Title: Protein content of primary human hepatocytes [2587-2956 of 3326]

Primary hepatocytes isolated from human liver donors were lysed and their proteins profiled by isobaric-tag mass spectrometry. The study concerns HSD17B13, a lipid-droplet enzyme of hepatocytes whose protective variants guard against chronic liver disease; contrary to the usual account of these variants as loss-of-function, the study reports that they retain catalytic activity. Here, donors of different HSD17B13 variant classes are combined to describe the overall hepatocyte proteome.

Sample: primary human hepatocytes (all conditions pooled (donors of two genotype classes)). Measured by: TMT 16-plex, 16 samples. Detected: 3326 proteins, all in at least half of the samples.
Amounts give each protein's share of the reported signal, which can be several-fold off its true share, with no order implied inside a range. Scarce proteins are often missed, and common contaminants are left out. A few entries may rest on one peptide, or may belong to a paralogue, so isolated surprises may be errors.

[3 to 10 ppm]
Gene name	Accession
ABRAXAS2	Q15018
ACBD4	Q8NC06
ACOT4	Q8N9L9
ACOT7L	Q6ZUV0
ACOT8	O14734
ACY3	Q96HD9
ADD3	Q9UEY8
ADPGK	Q9BRR6
AGA	P20933
AGFG2	O95081
AHNAK2	Q8IVF2
ANG	P03950
ANGPTL3	Q9Y5C1
ANO1	Q5XXA6
AP1S1	P61966
APOC1	P02654
APPL1	Q9UKG1
ARFGAP1	Q8N6T3
ARFGEF1	Q9Y6D6
ARFRP1	Q13795
ARGLU1	Q9NWB6
ARHGAP35	Q9NRY4
ARSA	P15289
ARSD	P51689
ASCC3	Q8N3C0
ATP5MJ	P56378
ATP6V1D	Q9Y5K8
B3GAT3	O94766
BACC1	Q8IXM2
BASP1	P80723
BBS2	Q9BXC9
BID	P55957
BLMH	Q13867
BNIP1	Q12981
BNIP3	Q12983
BOK	Q9UMX3
BPNT2	Q9NX62
C11orf96	Q7Z7L8
C19orf25	Q9UFG5
C8G	P07360
CA5A	P35218
CAB39	Q9Y376
CD109	Q6YHK3
CD151	P48509
CD59	P13987
CD99	P14209
CDC16	Q13042
CDC5L	Q99459
CDNF	Q49AH0
CES3	Q6UWW8
CHCHD10	Q8WYQ3
CHD6	Q8TD26
CHI3L1	P36222
CHMP6	Q96FZ7
CHORDC1	Q9UHD1
CKAP5	Q14008
CLDN1	O95832
CLDN3	O15551
CMTM6	Q9NX76
CNOT1	A5YKK6
CNOT3	O75175
COBL	O75128
COG5	Q9UP83
COMMD3	Q9UBI1
COMMD4	Q9H0A8
COMMD6	Q7Z4G1
COMMD7	Q86VX2
COPS6	Q7L5N1
COQ3	Q9NZJ6
CRADD	P78560
CUL2	Q13617
CUL4A	Q13619
CYP2C18	P33260
CYP3A7	P24462
CYP4V2	Q6ZWL3
DAG1	Q14118
DARS2	Q6PI48
DENND10P1	Q6NSW5
DERL2	Q9GZP9
DHRS11	Q6UWP2
DHRS3	O75911
DMAC1	Q96GE9
DMD	P11532
DNAH14	Q0VDD8
DNAJC12	Q9UKB3
DNAJC13	O75165
DNPH1	O43598
DPH5	Q9H2P9
DPY30	Q9C005
DRG1	Q9Y295
DYNC1LI2	O43237
DYNLT3	P51808
EARS2	Q5JPH6
EDEM3	Q9BZQ6
EFHD1	Q9BUP0
EIF2AK2	P19525
ELAC2	Q9BQ52
EMC3	Q9P0I2
EMC7	Q9NPA0
ENAH	Q8N8S7
ENOPH1	Q9UHY7
ENSA	O43768
EPB41L5	Q9HCM4
ESRP2	Q9H6T0
EXOC2	Q96KP1
F11	P03951
F13A1	P00488
FAF1	Q9UNN5
FAM185A	Q8N0U4
FAM8A1	Q9UBU6
FAM91A1	Q658Y4
FARSA	Q9Y285
FBXL5	Q9UKA1
FERMT3	Q86UX7
FIP1L1	Q6UN15
FKBP1A	P62942
FLNA	P21333
FNTA	P49354
FOLH1B	Q9HBA9
FOXRED1	Q96CU9
FUCA2	Q9BTY2
FYCO1	Q9BQS8
GAS2	O43903
GBA3	Q9H227
GCAT	O75600
GCKR	Q14397
GCLM	P48507
GEMIN5	Q8TEQ6
GFM2	Q969S9
GFRA3	O60609
GIMAP8	Q8ND71
GMPS	P49915
GNAO1	P09471
GNAQ	P50148
GNAS	Q5JWF2
GNG7	O60262
GNPDA1	P46926
GOLGA3	Q08378
GOLPH3L	Q9H4A5
GOPC	Q9HD26
GRAMD4	Q6IC98
GRIN1	Q05586
HLA-E	P13747
HMGN4	O00479
HRG	P04196
HS2ST1	Q7LGA3
HSCB	Q8IWL3
HTATSF1	O43719
IFIT2	P09913
IMPA1	P29218
INPP5K	Q9BT40
INSR	P06213
IPO4	Q8TEX9
ITCH	Q96J02
ITGAV	P06756
ITSN2	Q9NZM3
KIF15	Q9NS87
KIF1C	O43896
KNTC1	P50748
KRTCAP2	Q8N6L1
L3HYPDH	Q96EM0
LBP	P18428
LEMD2	Q8NC56
LGALSL	Q3ZCW2
LIMA1	Q9UHB6
LIME1	Q9H400
LPIN2	Q92539
LRRC40	Q9H9A6
LRRFIP2	Q9Y608
LSM14A	Q8ND56
MAGOHB	Q96A72
MAN2B1	O00754
MAP1S	Q66K74
MAPRE2	Q15555
MARCHF5	Q9NX47
MARCKS	P29966
MARS2	Q96GW9
MBLAC2	Q68D91
MCTS1	Q9ULC4
ME2	P23368
METTL26	Q96S19
MGST3	O14880
MINPP1	Q9UNW1
MOB2	Q70IA6
MOB4	Q9Y3A3
MPI	P34949
MRI1	Q9BV20
MRM3	Q9HC36
MRPL17	Q9NRX2
MRPL24	Q96A35
MRPL27	Q9P0M9
MRPL37	Q9BZE1
MRPL39	Q9NYK5
MRPL45	Q9BRJ2
MRPL48	Q96GC5
MRPL49	Q13405
MRPL58	Q14197
MRPS7	Q9Y2R9
MT-ATP8	P03928
MT1M	Q8N339
MTA2	O94776
MTMR10	Q9NXD2
MTPAP	Q9NVV4
NAA50	Q9GZZ1
NAAA	Q02083
NADSYN1	Q6IA69
NAE1	Q13564
NARS2	Q96I59
NCALD	P61601
NDUFA1	O15239
NDUFA6	P56556
NDUFAF5	Q5TEU4
NEU1	Q99519
NFS1	Q9Y697
NHLRC3	Q5JS37
NIF3L1	Q9GZT8
NIFK	Q9BYG3
NLRX1	Q86UT6
NMNAT3	Q96T66
NOC2L	Q9Y3T9
NSUN2	Q08J23
NTPCR	Q9BSD7
NUBP2	Q9Y5Y2
NUFIP2	Q7Z417
NUP214	P35658
NUP93	Q8N1F7
OGA	O60502
OGFR	Q9NZT2
PAFAH2	Q99487
PALM2AKAP2	Q9Y2D5
PAXX	Q9BUH6
PCDH11X	Q9BZA7
PDK2	Q15119
PEX3	P56589
PFDN2	Q9UHV9
PGAM2	P15259
PIK3R1	P27986
PIK3R4	Q99570
PITPNA	Q00169
PLD3	Q8IV08
PLIN1	O60240
PLP2	Q04941
PLPP3	O14495
PLPP6	Q8IY26
PLRG1	O43660
PLXNB2	O15031
POFUT1	Q9H488
POLDIP3	Q9BY77
POLR2B	P30876
PPID	Q08752
PRG2	P13727
PRKCA	P17252
PROX1	Q92786
PRPF31	Q8WWY3
PRR36	Q9H6K5
PRRC2C	Q9Y520
PTPA	Q15257
PTPN6	P29350
PYCR3	Q53H96
QKI	Q96PU8
QTRT1	Q9BXR0
RAB13	P51153
RAB17	Q9H0T7
RABEPK	Q7Z6M1
RABIF	P47224
RAI14	Q9P0K7
RBM25	P49756
RBM3	P98179
RBM4	Q9BWF3
RETREG2	Q8NC44
REXO2	Q9Y3B8
RFT1	Q96AA3
RHOG	P84095
RHOT1	Q8IXI2
RINT1	Q6NUQ1
RNF181	Q9P0P0
RNPS1	Q15287
RRM2B	Q7LG56
RRS1	Q15050
RXRA	P19793
S100A6	P06703
SART1	O43290
SDC1	P18827
SDHAF3	Q9NRP4
SERINC5	Q86VE9
SGTA	O43765
SH2D4A	Q9H788
SIRT2	Q8IXJ6
SKIC3	Q6PGP7
SLC15A2	Q16348
SLC16A2	P36021
SLC16A7	O60669
SLC26A1	Q9H2B4
SLC27A4	Q6P1M0
SLC30A10	Q6XR72
SLC38A5	Q8WUX1
SLC39A5	Q6ZMH5
SLC47A1	Q96FL8
SLC5A6	Q9Y289
SMC3	Q9UQE7
SMPD1	P17405
SNW1	Q13573
SNX18	Q96RF0
SNX27	Q96L92
SNX3	O60493
SOX6	P35712
SPCS1	Q9Y6A9
SPTBN4	Q9H254
SQLE	Q14534
SRM	P19623
SRSF5	Q13243
STAT6	P42226
STK24	Q9Y6E0
STX17	P56962
STX5	Q13190
SULT1E1	P49888
SUPV3L1	Q8IYB8
TAP1	Q03518
TAPBPL	Q9BX59
TASOR	Q9UK61
TBC1D15	Q8TC07
TBC1D17	Q9HA65
TDO2	P48775
TGFBI	Q15582
THUMPD3	Q9BV44
TIGAR	Q9NQ88
TIMM21	Q9BVV7
TMEM120A	Q9BXJ8
TMEM177	Q53S58
TMEM192	Q8IY95
TMOD1	P28289
TMUB1	Q9BVT8
TNS3	Q68CZ2
TOM1L1	O75674
TOP2B	Q02880
TP53I3	Q53FA7
TRADD	Q15628
TRAPPC3	O43617
TRIR	Q9BQ61
TSN	Q15631
TTC39C	Q8N584
U2AF1	Q01081
UBAP2L	Q14157
UBE2D2	P62837
USP10	Q14694
USP15	Q9Y4E8
USP39	Q53GS9
UTRN	P46939
VAMP8	Q9BV40
VPS4A	Q9UN37
WARS2	Q9UGM6
WASH2P	Q6VEQ5
WASHC5	Q12768
WDFY1	Q8IWB7
WDR5	P61964
WDR77	Q9BQA1
YIPF5	Q969M3
YJEFN3	A6XGL0
YY1	P25490
ZC3H14	Q6PJT7
ZC3H4	Q9UPT8
ZFAND2B	Q8WV99
ZFHX4	Q86UP3
ZNF235	Q14590
ZNF646	O15015
ZNF670	Q9BS34
ZNF750	Q32MQ0
ZNF787	Q6DD87
ZNF8	P17098
ZW10	O43264